DnaA initiator-associating protein DiaA (diaA), Escherichia coli

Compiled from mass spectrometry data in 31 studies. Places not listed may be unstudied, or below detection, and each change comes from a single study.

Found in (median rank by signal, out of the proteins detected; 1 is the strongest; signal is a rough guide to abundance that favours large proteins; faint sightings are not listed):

* cultured cells [no. 1100 of 1900 (25 studies, middle half 880 to 1200)]
* cultured cells (Escherichia coli with Escherichia virus T7) [no. 1300 of 2700 (1 study)]
* cultured cells (Escherichia coli with Escherichia phage hildybeyeler) [no. 1500 of 2400 (1 study)]

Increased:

* periplasmic hGH production (OmpA signal peptide) vs empty vector — Escherichia coli W3110 Δrha cells carrying a rhamnose-inducible expression vector, grown in LB — 2x (n=3)
* hfq deletion vs wild type — Escherichia coli K-12 MG1655 cells grown in Gutnick minimal medium and nitrogen-starved for 24 h — 1.4x (n=3)
* nitroxoline-resistant mutant M10 vs wild type — Escherichia coli ATCC 25922 grown to early stationary phase in Mueller-Hinton broth — 1.8x (n=4)
* K4M* strain vs K4e parental strain — engineered formatotrophic Escherichia coli K4 strains — 2.1x (n=3)

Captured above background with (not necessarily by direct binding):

* Resc4 pull-down vs column without bait — soluble lysate of Escherichia coli on Ni-NTA columns — 4.5x (n=2)

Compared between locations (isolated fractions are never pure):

* outer membrane vesicles vs parent whole bacteria — Escherichia coli cultured cells — 2.6x higher (n=3)